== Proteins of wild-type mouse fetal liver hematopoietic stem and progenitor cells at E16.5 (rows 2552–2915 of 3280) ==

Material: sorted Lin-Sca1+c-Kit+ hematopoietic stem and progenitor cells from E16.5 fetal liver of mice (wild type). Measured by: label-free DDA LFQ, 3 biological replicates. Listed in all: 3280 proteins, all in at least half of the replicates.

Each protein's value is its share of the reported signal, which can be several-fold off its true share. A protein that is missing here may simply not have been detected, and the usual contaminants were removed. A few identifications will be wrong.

gene name,protein,amount (ppm),seen in
Rab5b,Ras-related protein Rab-5B,1.8,3/3
Cnot9,CCR4-NOT transcription complex subunit 9,1.8,2/3
Parp3,Protein mono-ADP-ribosyltransferase PARP3,1.8,2/3
Arpc5l,Actin-related protein 2/3 complex subunit 5-like protein,1.8,3/3
Agk,"Acylglycerol kinase, mitochondrial",1.8,3/3
Gosr1,Golgi SNAP receptor complex member 1,1.8,2/3
Sqstm1,Sequestosome-1,1.8,2/3
Vav1,Proto-oncogene vav,1.8,3/3
Galnt2,Polypeptide N-acetylgalactosaminyltransferase 2,1.8,3/3
Ncapd2,Condensin complex subunit 1,1.8,3/3
Cwc27,Spliceosome-associated protein CWC27 homolog,1.8,3/3
Tmx4,Thioredoxin-related transmembrane protein 4,1.8,3/3
Ndufb11,"NADH dehydrogenase [ubiquinone] 1 beta subcomplex subunit 11, mitochondrial",1.8,3/3
Helz2,3'-5' exoribonuclease HELZ2,1.8,2/3
Hemgn,Hemogen,1.8,3/3
Acap2,"Arf-GAP with coiled-coil, ANK repeat and PH domain-containing protein 2",1.8,2/3
Acadsb,"Short/branched chain specific acyl-CoA dehydrogenase, mitochondrial",1.8,3/3
Cnot3,CCR4-NOT transcription complex subunit 3,1.8,3/3
Bag5,BAG family molecular chaperone regulator 5,1.8,3/3
Atp6ap1,V-type proton ATPase subunit S1,1.8,2/3
Fkbp10,Peptidyl-prolyl cis-trans isomerase FKBP10,1.8,3/3
Myo18a,Unconventional myosin-XVIIIa,1.8,3/3
Emc3,ER membrane protein complex subunit 3,1.8,3/3
Fam98a,Protein FAM98A,1.8,2/3
Trex1,Three-prime repair exonuclease 1,1.8,2/3
Gtf3c5,General transcription factor 3C polypeptide 5,1.8,2/3
Eefsec,Selenocysteine-specific elongation factor,1.8,3/3
Rnmt,mRNA cap guanine-N(7) methyltransferase,1.7,3/3
Nip7,60S ribosome subunit biogenesis protein NIP7 homolog,1.7,3/3
Steap3,Metalloreductase STEAP3,1.7,2/3
Wdr11,WD repeat-containing protein 11,1.7,3/3
Pecam1,Platelet endothelial cell adhesion molecule,1.7,2/3
Setd3,Actin-histidine N-methyltransferase,1.7,2/3
Exosc1,Exosome complex component CSL4,1.7,2/3
Nudt2,Bis(5'-nucleosyl)-tetraphosphatase [asymmetrical],1.7,2/3
Sephs1,"Selenide, water dikinase 1",1.7,3/3
Phf10,PHD finger protein 10,1.7,2/3
Cdk11b,Cyclin-dependent kinase 11B,1.7,3/3
Gins3,DNA replication complex GINS protein PSF3,1.7,2/3
Rcn3,Reticulocalbin-3,1.7,2/3
Atp6v1d,V-type proton ATPase subunit D,1.7,3/3
Kif18b,Kinesin-like protein KIF18B,1.7,2/3
Ccnl2,Cyclin-L2,1.7,2/3
Mocs1,Molybdenum cofactor biosynthesis protein 1,1.7,2/3
Sirt1,NAD-dependent protein deacetylase sirtuin-1,1.7,3/3
Gstk1,Glutathione S-transferase kappa 1,1.7,3/3
Man1a2,"Mannosyl-oligosaccharide 1,2-alpha-mannosidase IB",1.7,2/3
Osbpl8,Oxysterol-binding protein-related protein 8,1.7,3/3
Pon2,Serum paraoxonase/arylesterase 2,1.7,3/3
Dmxl1,DmX-like protein 1,1.7,2/3
Thoc1,THO complex subunit 1,1.7,3/3
Eif2b4,Translation initiation factor eIF2B subunit delta,1.7,2/3
Atp6v0d1,V-type proton ATPase subunit d 1,1.7,3/3
Sec31a,Protein transport protein Sec31A,1.7,3/3
Prxl2a,Peroxiredoxin-like 2A,1.7,3/3
Smchd1,Structural maintenance of chromosomes flexible hinge domain-containing protein 1,1.7,3/3
Dtx3l,E3 ubiquitin-protein ligase DTX3L,1.7,2/3
Cyfip1,Cytoplasmic FMR1-interacting protein 1,1.7,3/3
Tsnax,Translin-associated protein X,1.7,3/3
Tgfbr3,Transforming growth factor beta receptor type 3,1.7,2/3
Tradd,Tumor necrosis factor receptor type 1-associated DEATH domain protein,1.7,3/3
Brix1,Ribosome biogenesis protein BRX1 homolog,1.7,2/3
Fgg,Fibrinogen gamma chain,1.7,3/3
Prpf39,Pre-mRNA-processing factor 39,1.7,2/3
Stx5,Syntaxin-5,1.7,3/3
Actr1b,Beta-centractin,1.7,3/3
Pank4,4'-phosphopantetheine phosphatase,1.7,2/3
Sugp1,SURP and G-patch domain-containing protein 1,1.7,2/3
Slfn9,Schlafen family member 9,1.7,3/3
Abitram,Protein Abitram,1.7,3/3
Dock11,Dedicator of cytokinesis protein 11,1.7,2/3
Tbl1x,F-box-like/WD repeat-containing protein TBL1X,1.7,2/3
Srp9,Signal recognition particle 9 kDa protein,1.7,2/3
Tp53rkb,EKC/KEOPS complex subunit Tp53rkb,1.7,2/3
Rrp1b,Ribosomal RNA processing protein 1 homolog B,1.7,3/3
Mfsd10,Major facilitator superfamily domain-containing protein 10,1.7,3/3
Amacr,Alpha-methylacyl-CoA racemase,1.7,3/3
Pold3,DNA polymerase delta subunit 3,1.7,3/3
Mta3,Metastasis-associated protein MTA3,1.7,2/3
Kif2c,Kinesin-like protein KIF2C,1.7,2/3
Wtap,Pre-mRNA-splicing regulator WTAP,1.7,3/3
Pkn1,Serine/threonine-protein kinase N1,1.7,3/3
Tmem209,Transmembrane protein 209,1.7,2/3
Rgs19,Regulator of G-protein signaling 19,1.7,3/3
Ubr5,E3 ubiquitin-protein ligase UBR5,1.7,2/3
Slc25a20,Mitochondrial carnitine/acylcarnitine carrier protein,1.7,2/3
Ogt,UDP-N-acetylglucosamine--peptide N-acetylglucosaminyltransferase 110 kDa subunit,1.7,3/3
Etfdh,"Electron transfer flavoprotein-ubiquinone oxidoreductase, mitochondrial",1.7,3/3
Sdf2l1,Stromal cell-derived factor 2-like protein 1,1.7,3/3
Itgam,Integrin alpha-M,1.7,2/3
Echdc1,Ethylmalonyl-CoA decarboxylase,1.7,3/3
Gtf3c1,General transcription factor 3C polypeptide 1,1.7,3/3
Rheb,GTP-binding protein Rheb,1.7,3/3
Man2b1,Lysosomal alpha-mannosidase,1.6,3/3
Ddx47,Probable ATP-dependent RNA helicase DDX47,1.6,3/3
Ddt,D-dopachrome decarboxylase,1.6,2/3
Agxt,Alanine--glyoxylate aminotransferase,1.6,2/3
Epb41l2,Band 4.1-like protein 2,1.6,3/3
Cd38,ADP-ribosyl cyclase/cyclic ADP-ribose hydrolase 1,1.6,2/3
Specc1,Cytospin-B,1.6,3/3
Mettl16,RNA N(6)-adenosine-methyltransferase METTL16,1.6,3/3
Acp1,Low molecular weight phosphotyrosine protein phosphatase,1.6,3/3
Cyb5r1,NADH-cytochrome b5 reductase 1,1.6,2/3
Ndufs2,"NADH dehydrogenase [ubiquinone] iron-sulfur protein 2, mitochondrial",1.6,3/3
Hsdl1,Inactive hydroxysteroid dehydrogenase-like protein 1,1.6,3/3
Asl,Argininosuccinate lyase,1.6,3/3
Vta1,Vacuolar protein sorting-associated protein VTA1 homolog,1.6,2/3
Dnajb1,DnaJ homolog subfamily B member 1,1.6,3/3
Vps26b,Vacuolar protein sorting-associated protein 26B,1.6,2/3
Mccc1,"Methylcrotonoyl-CoA carboxylase subunit alpha, mitochondrial",1.6,3/3
Thop1,Thimet oligopeptidase,1.6,3/3
Nsa2,Ribosome biogenesis protein NSA2 homolog,1.6,2/3
Nubp2,Cytosolic Fe-S cluster assembly factor NUBP2,1.6,2/3
Sumf2,Inactive C-alpha-formylglycine-generating enzyme 2,1.6,3/3
Khnyn,Protein KHNYN,1.6,3/3
Fam114a2,Protein FAM114A2,1.6,3/3
Cisd1,CDGSH iron-sulfur domain-containing protein 1,1.6,3/3
Arl6ip5,PRA1 family protein 3,1.6,3/3
Exosc8,Exosome complex component RRP43,1.6,3/3
Eps15l1,Epidermal growth factor receptor substrate 15-like 1,1.6,3/3
Hsd17b2,Estradiol 17-beta-dehydrogenase 2,1.6,2/3
Trmt6,tRNA (adenine(58)-N(1))-methyltransferase non-catalytic subunit TRM6,1.6,2/3
Rap1gds1,Rap1 GTPase-GDP dissociation stimulator 1,1.6,3/3
Zc3hav1,Zinc finger CCCH-type antiviral protein 1,1.6,3/3
Fkbp9,Peptidyl-prolyl cis-trans isomerase FKBP9,1.6,2/3
Dgcr8,Microprocessor complex subunit DGCR8,1.6,2/3
Trmt1,tRNA (guanine(26)-N(2))-dimethyltransferase,1.6,3/3
B4galnt1,"Beta-1,4 N-acetylgalactosaminyltransferase 1",1.6,3/3
Nsl1,Kinetochore-associated protein NSL1 homolog,1.6,2/3
Amdhd2,N-acetylglucosamine-6-phosphate deacetylase,1.6,2/3
Pgrmc2,Membrane-associated progesterone receptor component 2,1.6,3/3
Mtf2,Metal-response element-binding transcription factor 2,1.6,2/3
Kif3b/Kif3c,Kinesin-like protein KIF3B,1.6,2/3
Wdr70,WD repeat-containing protein 70,1.6,2/3
Psmb5,Proteasome subunit beta type-5,1.6,3/3
Mmut,"Methylmalonyl-CoA mutase, mitochondrial",1.6,3/3
Abi1,Abl interactor 1,1.6,2/3
Vps11,Vacuolar protein sorting-associated protein 11 homolog,1.5,2/3
Cfdp1,Craniofacial development protein 1,1.5,2/3
Gpaa1,GPI-anchor transamidase component GPAA1,1.5,2/3
Prpsap1,Phosphoribosyl pyrophosphate synthase-associated protein 1,1.5,3/3
Septin4,Septin-4,1.5,2/3
Serpinb6,Serpin B6,1.5,3/3
Rap1a,Ras-related protein Rap-1A,1.5,3/3
Pola1,DNA polymerase alpha catalytic subunit,1.5,3/3
Gpam,"Glycerol-3-phosphate acyltransferase 1, mitochondrial",1.5,2/3
Orc3,Origin recognition complex subunit 3,1.5,2/3
Ankrd13a,Ankyrin repeat domain-containing protein 13A,1.5,3/3
Map4k1,Mitogen-activated protein kinase kinase kinase kinase 1,1.5,3/3
Nudt21,Cleavage and polyadenylation specificity factor subunit 5,1.5,3/3
Acp2,Lysosomal acid phosphatase,1.5,2/3
Sptb,"Spectrin beta chain, erythrocytic",1.5,3/3
Wiz,Protein Wiz,1.5,3/3
Arhgap33,Rho GTPase-activating protein 33,1.5,2/3
Abhd12,Lysophosphatidylserine lipase ABHD12,1.5,3/3
Pold1,DNA polymerase delta catalytic subunit,1.5,3/3
Nras,GTPase NRas,1.5,3/3
Lancl2,LanC-like protein 2,1.5,3/3
Arhgap25,Rho GTPase-activating protein 25,1.5,3/3
Gtpbp4,GTP-binding protein 4,1.5,3/3
Sars2,"Serine--tRNA ligase, mitochondrial",1.5,3/3
Alkbh7,"Alpha-ketoglutarate-dependent dioxygenase alkB homolog 7, mitochondrial",1.5,2/3
Cpq,Carboxypeptidase Q,1.5,2/3
Nt5c,"5'(3')-deoxyribonucleotidase, cytosolic type",1.5,3/3
Emc2,ER membrane protein complex subunit 2,1.5,2/3
Kif20a,Kinesin-like protein KIF20A,1.5,2/3
Prrc2c,Protein PRRC2C,1.5,3/3
Anks1a,Ankyrin repeat and SAM domain-containing protein 1A,1.5,2/3
Pex7,Peroxisomal targeting signal 2 receptor,1.5,2/3
Ankrd10,Ankyrin repeat domain-containing protein 10,1.5,2/3
Sap30,Histone deacetylase complex subunit SAP30,1.5,2/3
Slc25a1,"Tricarboxylate transport protein, mitochondrial",1.5,3/3
Kmt5c,Histone-lysine N-methyltransferase KMT5C,1.5,2/3
Usp15,Ubiquitin carboxyl-terminal hydrolase 15,1.5,3/3
Mcm9,DNA helicase MCM9,1.5,2/3
Cd93,Complement component C1q receptor,1.5,2/3
Ctnnd1,Catenin delta-1,1.5,3/3
Ipo4,Importin-4,1.5,3/3
Mtpap,"Poly(A) RNA polymerase, mitochondrial",1.5,3/3
Ttc38,Tetratricopeptide repeat protein 38,1.5,3/3
Vps52,Vacuolar protein sorting-associated protein 52 homolog,1.5,2/3
Ethe1,"Persulfide dioxygenase ETHE1, mitochondrial",1.4,3/3
Mrpl40,Large ribosomal subunit protein mL40,1.4,3/3
Tpst2,Protein-tyrosine sulfotransferase 2,1.4,2/3
Nt5dc1,5'-nucleotidase domain-containing protein 1,1.4,2/3
Def6,Differentially expressed in FDCP 6,1.4,2/3
Ufd1,Ubiquitin recognition factor in ER-associated degradation protein 1,1.4,2/3
Rhpn2,Rhophilin-2,1.4,3/3
Pmpcb,Mitochondrial-processing peptidase subunit beta,1.4,3/3
Rfk,Riboflavin kinase,1.4,2/3
Mdc1,Mediator of DNA damage checkpoint protein 1,1.4,3/3
Arhgap17,Rho GTPase-activating protein 17,1.4,2/3
Prkacb,cAMP-dependent protein kinase catalytic subunit beta,1.4,2/3
Fkbp5,Peptidyl-prolyl cis-trans isomerase FKBP5,1.4,3/3
Abhd6,Monoacylglycerol lipase ABHD6,1.4,3/3
Oxsr1,Serine/threonine-protein kinase OSR1,1.4,3/3
Kifap3,Kinesin-associated protein 3,1.4,2/3
Syne3,Nesprin-3,1.4,3/3
Stag2,Cohesin subunit SA-2,1.4,3/3
Hsf1,Heat shock factor protein 1,1.4,2/3
Atad1,Outer mitochondrial transmembrane helix translocase,1.4,3/3
Orc1,Origin recognition complex subunit 1,1.4,3/3
Mrpl41,Large ribosomal subunit protein mL41,1.4,3/3
Ergic1,Endoplasmic reticulum-Golgi intermediate compartment protein 1,1.4,3/3
Oit3,Oncoprotein-induced transcript 3 protein,1.4,3/3
Rtf1,RNA polymerase-associated protein RTF1 homolog,1.4,3/3
Senp3,Sentrin-specific protease 3,1.4,3/3
Crocc,Rootletin,1.4,2/3
Tbc1d15,TBC1 domain family member 15,1.4,3/3
Sart1,U4/U6.U5 tri-snRNP-associated protein 1,1.4,3/3
Thyn1,Thymocyte nuclear protein 1,1.4,3/3
Cybb,NADPH oxidase 2,1.4,2/3
Flt1,Vascular endothelial growth factor receptor 1,1.4,2/3
Mrpl16,Large ribosomal subunit protein uL16m,1.4,2/3
Tcerg1,Transcription elongation regulator 1,1.4,3/3
Smpd2,Sphingomyelin phosphodiesterase 2,1.4,2/3
Pbdc1,Protein PBDC1,1.4,3/3
Gtpbp6,Putative GTP-binding protein 6,1.4,2/3
Abcd3,ATP-binding cassette sub-family D member 3,1.4,3/3
Nup88,Nuclear pore complex protein Nup88,1.4,3/3
Stat5a,Signal transducer and activator of transcription 5A,1.4,3/3
Spen,Msx2-interacting protein,1.4,2/3
Hmgn5,High mobility group nucleosome-binding domain-containing protein 5,1.4,3/3
Ube2z,Ubiquitin-conjugating enzyme E2 Z,1.4,2/3
Plbd2,Putative phospholipase B-like 2,1.4,2/3
Chp1,Calcineurin B homologous protein 1,1.4,3/3
Galk2,N-acetylgalactosamine kinase,1.4,3/3
Polr2a,DNA-directed RNA polymerase II subunit RPB1,1.4,3/3
Pon3,Serum paraoxonase/lactonase 3,1.4,2/3
Fam136a,Protein FAM136A,1.3,2/3
Akap9,A-kinase anchor protein 9,1.3,2/3
Ccz1,Vacuolar fusion protein CCZ1 homolog,1.3,2/3
Brk1,Protein BRICK1,1.3,3/3
Itgb6,Integrin beta-6,1.3,3/3
Ppp1cc,Serine/threonine-protein phosphatase PP1-gamma catalytic subunit,1.3,2/3
Washc4,WASH complex subunit 4,1.3,2/3
Prps1,Ribose-phosphate pyrophosphokinase 1,1.3,2/3
Scfd2,Sec1 family domain-containing protein 2,1.3,3/3
Carm1,Histone-arginine methyltransferase CARM1,1.3,3/3
Trmu,Mitochondrial tRNA-specific 2-thiouridylase 1,1.3,2/3
Capn2,Calpain-2 catalytic subunit,1.3,3/3
Ercc6l,DNA excision repair protein ERCC-6-like,1.3,3/3
Cdr2l,Cerebellar degeneration-related protein 2-like,1.3,2/3
Itpr1,"Inositol 1,4,5-trisphosphate-gated calcium channel ITPR1",1.3,2/3
Aspm,Abnormal spindle-like microcephaly-associated protein homolog,1.3,3/3
Gnaq,Guanine nucleotide-binding protein G(q) subunit alpha,1.3,3/3
Mafg,Transcription factor MafG,1.3,2/3
Arl3,ADP-ribosylation factor-like protein 3,1.3,3/3
Dcaf7,DDB1- and CUL4-associated factor 7,1.3,3/3
Idi1,Isopentenyl-diphosphate Delta-isomerase 1,1.3,2/3
Hypk,Huntingtin-interacting protein K,1.3,3/3
Icam1,Intercellular adhesion molecule 1,1.3,2/3
Cgas,Cyclic GMP-AMP synthase,1.3,2/3
Ep300,Histone acetyltransferase p300,1.3,2/3
Snx17,Sorting nexin-17,1.3,2/3
Smpd4,Sphingomyelin phosphodiesterase 4,1.3,2/3
Hint2,Adenosine 5'-monophosphoramidase HINT2,1.3,3/3
Marveld2,MARVEL domain-containing protein 2,1.3,2/3
Tmx3,Protein disulfide-isomerase TMX3,1.3,3/3
Dcaf13,DDB1- and CUL4-associated factor 13,1.3,3/3
Nt5c3b,7-methylguanosine phosphate-specific 5'-nucleotidase,1.3,2/3
Glg1,Golgi apparatus protein 1,1.3,3/3
Scpep1,Retinoid-inducible serine carboxypeptidase,1.3,2/3
Gimap4,GTPase IMAP family member 4,1.3,3/3
Dhx29,ATP-dependent RNA helicase DHX29,1.3,2/3
Cpne1,Copine-1,1.3,3/3
Ankle2,Ankyrin repeat and LEM domain-containing protein 2,1.3,2/3
Psmg2,Proteasome assembly chaperone 2,1.3,3/3
Sfr1,Swi5-dependent recombination DNA repair protein 1 homolog,1.3,3/3
Gpx4,Phospholipid hydroperoxide glutathione peroxidase GPX4,1.3,3/3
Gsto1,Glutathione S-transferase omega-1,1.3,3/3
Ctsl,Procathepsin L,1.3,2/3
Cog1,Conserved oligomeric Golgi complex subunit 1,1.3,2/3
Acaa1b,"3-ketoacyl-CoA thiolase B, peroxisomal",1.3,2/3
Kif15,Kinesin-like protein KIF15,1.3,3/3
Lias,"Lipoyl synthase, mitochondrial",1.3,2/3
Clpx,"ATP-dependent clpX-like chaperone, mitochondrial",1.2,3/3
Supt5h,Transcription elongation factor SPT5,1.2,3/3
Sgpl1,Sphingosine-1-phosphate lyase 1,1.2,3/3
Trip12,E3 ubiquitin-protein ligase TRIP12,1.2,3/3
Ncbp1,Nuclear cap-binding protein subunit 1,1.2,3/3
Htra2,"Serine protease HTRA2, mitochondrial",1.2,2/3
Smarcd1,SWI/SNF-related matrix-associated actin-dependent regulator of chromatin subfamily D member 1,1.2,3/3
Eif2b5,Translation initiation factor eIF2B subunit epsilon,1.2,3/3
Adi1,Acireductone dioxygenase,1.2,2/3
Efhd2,EF-hand domain-containing protein D2,1.2,3/3
Cd68,Macrosialin,1.2,2/3
Trappc6b,Trafficking protein particle complex subunit 6B,1.2,2/3
Ascc3,Activating signal cointegrator 1 complex subunit 3,1.2,2/3
Pmm2,Phosphomannomutase 2,1.2,2/3
Abhd14b,Putative protein-lysine deacylase ABHD14B,1.2,3/3
Uba5,Ubiquitin-like modifier-activating enzyme 5,1.2,2/3
Kiaa2013,Uncharacterized protein KIAA2013,1.2,2/3
Arhgap18,Rho GTPase-activating protein 18,1.2,2/3
Stn1,CST complex subunit STN1,1.2,3/3
Dnlz,DNL-type zinc finger protein,1.2,3/3
Nob1,RNA-binding protein NOB1,1.2,2/3
Nsdhl,"Sterol-4-alpha-carboxylate 3-dehydrogenase, decarboxylating",1.2,3/3
Mpdu1,Mannose-P-dolichol utilization defect 1 protein,1.2,3/3
Ptpn12,Tyrosine-protein phosphatase non-receptor type 12,1.2,3/3
Rnf180,E3 ubiquitin-protein ligase RNF180,1.2,2/3
Bmi1/Pcgf2,Polycomb complex protein BMI-1,1.2,3/3
Tfam,"Transcription factor A, mitochondrial",1.2,3/3
Hspg2,Basement membrane-specific heparan sulfate proteoglycan core protein,1.2,3/3
Creb1,Cyclic AMP-responsive element-binding protein 1,1.2,3/3
Rab8b,Ras-related protein Rab-8B,1.2,3/3
Acox1,Peroxisomal acyl-coenzyme A oxidase 1,1.2,2/3
Flot1,Flotillin-1,1.2,3/3
Diaph1,Protein diaphanous homolog 1,1.2,3/3
Srpra,Signal recognition particle receptor subunit alpha,1.2,3/3
Dlg1,Disks large homolog 1,1.2,3/3
Ogfr,Opioid growth factor receptor,1.2,3/3
Pdlim5,PDZ and LIM domain protein 5,1.2,2/3
Strn4,Striatin-4,1.2,3/3
Thoc5,THO complex subunit 5 homolog,1.2,2/3
Tbcc,Tubulin-specific chaperone C,1.2,2/3
Pcbd1,Pterin-4-alpha-carbinolamine dehydratase,1.2,2/3
Fyttd1,UAP56-interacting factor,1.2,3/3
Mfge8,Lactadherin,1.2,2/3
Gatad2a,Transcriptional repressor p66 alpha,1.2,3/3
Bak1,Bcl-2 homologous antagonist/killer,1.2,3/3
Rprd2,Regulation of nuclear pre-mRNA domain-containing protein 2,1.1,3/3
Fdxr,"NADPH:adrenodoxin oxidoreductase, mitochondrial",1.1,3/3
Rabl3,Rab-like protein 3,1.1,3/3
Ints11,Integrator complex subunit 11,1.1,3/3
Gtf2f2,General transcription factor IIF subunit 2,1.1,3/3
Mrps28,Small ribosomal subunit protein bS1m,1.1,2/3
Nme7,Nucleoside diphosphate kinase homolog 7,1.1,2/3
Tacc3,Transforming acidic coiled-coil-containing protein 3,1.1,2/3
Slc27a3,Long-chain fatty acid transport protein 3,1.1,3/3
Fads1,Acyl-CoA (8-3)-desaturase,1.1,3/3
Ppp1r9b,Neurabin-2,1.1,3/3
Utp18,U3 small nucleolar RNA-associated protein 18 homolog,1.1,2/3
Polr1a,DNA-directed RNA polymerase I subunit RPA1,1.1,3/3
Mrpl1,Large ribosomal subunit protein uL1m,1.1,3/3
Elp2,Elongator complex protein 2,1.1,3/3
Hars2,"Histidine--tRNA ligase, mitochondrial",1.1,3/3
Dad1,Dolichyl-diphosphooligosaccharide--protein glycosyltransferase subunit DAD1,1.1,3/3
Dido1,Death-inducer obliterator 1,1.1,3/3
Tbce,Tubulin-specific chaperone E,1.1,2/3
Glrx,Glutaredoxin-1,1.1,3/3
Vars2,"Valine--tRNA ligase, mitochondrial",1.1,2/3
Nceh1,Neutral cholesterol ester hydrolase 1,1.1,3/3
Gatd1,Glutamine amidotransferase-like class 1 domain-containing protein 1,1.1,3/3
Akap13,A-kinase anchor protein 13,1.1,3/3
Acsl5,Long-chain-fatty-acid--CoA ligase 5,1.1,3/3
Nol10,Nucleolar protein 10,1.1,2/3
Hace1,E3 ubiquitin-protein ligase HACE1,1.1,2/3
Eif3e,Eukaryotic translation initiation factor 3 subunit E,1.1,3/3
Dnajc11,DnaJ homolog subfamily C member 11,1.1,3/3
Neu3,Sialidase-3,1.1,2/3
Hira,Protein HIRA,1.1,3/3
Sec63,Translocation protein SEC63 homolog,1.1,3/3
Ufc1,Ubiquitin-fold modifier-conjugating enzyme 1,1.1,3/3
Bckdha,"2-oxoisovalerate dehydrogenase subunit alpha, mitochondrial",1.1,3/3
Chid1,Chitinase domain-containing protein 1,1.1,3/3
Jak1,Tyrosine-protein kinase JAK1,1.1,3/3
Ccdc47,PAT complex subunit CCDC47,1.1,3/3
Rnf126,E3 ubiquitin-protein ligase RNF126,1.1,2/3
Wdr24,GATOR2 complex protein WDR24,1.1,3/3
Gadd45gip1,Large ribosomal subunit protein mL64,1.1,2/3
Slc44a2,Choline transporter-like protein 2,1.1,3/3
Sec62,Translocation protein SEC62,1.1,3/3
Rab31,Ras-related protein Rab-31,1.1,3/3